akr1b1.1, aldose reductase, Danio rerio [Q6IQU1]

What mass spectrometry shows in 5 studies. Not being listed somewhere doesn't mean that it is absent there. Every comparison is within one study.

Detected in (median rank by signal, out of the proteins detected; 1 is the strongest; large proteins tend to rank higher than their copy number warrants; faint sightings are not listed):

- liver [no. 390 of 3000 (2 studies, 350 to 420)]
- larva [no. 650 of 6000 (1 study)]
- gastrointestinal tract [no. 920 of 1700 (1 study)]
- sperm [no. 2200 of 4700 (1 study)]